Lignoceric acid

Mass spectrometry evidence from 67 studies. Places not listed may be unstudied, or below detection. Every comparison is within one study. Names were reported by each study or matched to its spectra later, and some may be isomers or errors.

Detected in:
• blood plasma (Homo sapiens); 6 studies
• blood serum (Homo sapiens); 6 studies
• feces (Mus musculus); 3 studies
• heart (Mus musculus); 3 studies
• feces (Homo sapiens); 2 studies
• cultured cells (Acinetobacter johnsonii); 1 study
• cultured cells (Acinetobacter radioresistens); 1 study
• eggs (Aedes albopictus); 1 study
• shoot (Arabidopsis thaliana); 1 study
• seedling (Arabidopsis thaliana); 1 study
• inflorescence (Arabidopsis thaliana); 1 study
• leaf (Arabidopsis thaliana); 1 study
• root (Arabidopsis thaliana); 1 study
• blood plasma (Bos taurus); 1 study
• uterine fluid (Bos taurus); 1 study
• cultured cells (Chlamydomonas reinhardtii); 1 study
• whole body (Drosophila melanogaster); 1 study
• head (Drosophila melanogaster); 1 study
• fruit (Eriobotrya japonica); 1 study
• feces (Felis catus); 1 study
• scalp (Homo sapiens); 1 study
• keratinocytes (Homo sapiens); 1 study
• melanoma cells (Homo sapiens); 1 study
• sputum (Homo sapiens); 1 study
• pancreatic cyst fluid (Homo sapiens); 1 study
• blood (Homo sapiens); 1 study
• fibroblasts (Homo sapiens); 1 study
• BeWo cells (Homo sapiens); 1 study
• muscle (Homo sapiens); 1 study
• cerebrospinal fluid (Homo sapiens); 1 study
• PC-3 cells (Homo sapiens); 1 study
• liver (Homo sapiens); 1 study
• colorectal tumor (Homo sapiens); 1 study
• HEK293 cells (Homo sapiens); 1 study
• juvenile whole animal (Metacarcinus magister); 1 study
• RAW264.7 cells (Mus musculus); 1 study
• hindbrain (Mus musculus); 1 study
• NIH-3T3 cells (Mus musculus); 1 study
• placenta (Mus musculus); 1 study
• bone marrow-derived macrophages (Mus musculus); 1 study
• cecal contents (Mus musculus with Bacteroides thetaiotaomicron with Clostridium sporogenes with Escherichia coli); 1 study
• cecal contents (Mus musculus with Bacteroides thetaiotaomicron with Clostridium sporogenes with Escherichia coli with Clostridioides difficile); 1 study
• tumor-infiltrating neutrophils (Mus musculus); 1 study
• kidney (Mus musculus); 1 study
• liver (Mus musculus); 1 study
• cecal contents (Mus musculus); 1 study
• cecal contents (Mus musculus with Tritrichomonas musculis); 1 study
• cecum (Mus musculus); 1 study
• cecum (Mus musculus with Tritrichomonas musculis); 1 study
• blood serum (Mus musculus); 1 study
• blood serum (Mus musculus with Tritrichomonas musculis); 1 study
• MC38 tumor (Mus musculus); 1 study
• caryopsis (Oryza sativa); 1 study
• whole plant (Oryza sativa); 1 study
• leaf (Panicum maximum); 1 study
• brain (Rattus norvegicus); 1 study
• blood plasma (Rattus norvegicus); 1 study
• duodenum (Rattus norvegicus); 1 study
• ileum (Rattus norvegicus); 1 study
• amniotic fluid (Rattus norvegicus); 1 study
• liver (Rattus norvegicus); 1 study
• feces (Sus scrofa); 1 study
• feces (Sus scrofa with Escherichia coli); 1 study
• blood plasma (Tamiasciurus hudsonicus); 1 study
• cultured cells (Trypanosoma brucei brucei); 1 study
• seed (Vigna unguiculata); 1 study
• anther (Zea mays); 1 study
• feces (microbial community with Canis lupus familiaris); 1 study

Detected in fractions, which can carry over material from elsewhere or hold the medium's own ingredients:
• cultured cells, culture medium (Acinetobacter johnsonii); 1 study
• cultured cells, culture medium (Acinetobacter radioresistens); 1 study
• BeWo cells, culture medium (Homo sapiens); 1 study

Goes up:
• enr1 mutant vs wild type — anthers of maize inbred line Zheng58 at pollen maturity, total fatty acid extract — 2.1-fold (n=3)
• G6pd knockout vs G6pd control — activated splenic naive CD8+ T cells from male C57BL/6J mice, cultured with anti-CD3, anti-CD28 and IL-2 for 24 h — 3.4-fold (n=3)
• high-cellulose purified diet vs low-fiber purified diet, both with anti-PD-1 — feces of female C57BL/6J mice bearing subcutaneous tumors — 2.1-fold (n=6)
• high-cellulose purified diet with 1.9% inulin vs low-fiber purified diet, both with anti-PD-1 — feces of female C57BL/6J mice bearing subcutaneous tumors — 2.2-fold (n=6)
• high-cellulose purified diet with 8% inulin vs low-fiber purified diet, both with anti-PD-1 — feces of female C57BL/6J mice bearing subcutaneous tumors — 1.8-fold (n=6)
• prenatal rapamycin vs vehicle in Tsc1 knockout — kidneys of newborn (P0) mice — 2.3-fold (n=5)
• Ldlr knockout vs wild type, both on normal diet — thioglycollate-elicited peritoneal macrophages of male mice — 1.6-fold (n=9)
• Ldlr knockout vs wild type, both on high cholesterol/high fat diet — thioglycollate-elicited peritoneal macrophages of male mice — 1.7-fold (n=9)
• germinated 24 h (30 °C, 6 h light, 110% water) vs soaked 5 h — seeds of cowpea (Vigna unguiculata) — 3.1-fold (n=3)

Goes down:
• day 6 vs day -1 in sham-dosed controls — feces of weaned piglets — 7.8-fold (n=4)